# Pseudomonas putida algR Positive alginate biosynthesis regulatory protein

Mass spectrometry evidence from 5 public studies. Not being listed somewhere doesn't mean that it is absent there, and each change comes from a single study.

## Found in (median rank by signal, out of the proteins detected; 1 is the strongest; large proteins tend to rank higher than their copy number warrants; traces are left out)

cultured cells  #870 of 2600 (5 studies, 300 to 1100)

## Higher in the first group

CRISPRi PP_0751+PP_4191 vs control strain [Pseudomonas putida KT2440 CRISPRi strains engineered for isoprenol production]: 1.6-fold (n=3)
CRISPRi PP_0813+PP_0814+PP_0815 vs control strain [Pseudomonas putida KT2440 CRISPRi strains engineered for isoprenol production]: 1.6-fold (n=3)

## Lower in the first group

CRISPRi PP_0751+PP_2136 vs control strain [Pseudomonas putida KT2440 CRISPRi strains engineered for isoprenol production]: 2.1-fold (n=3)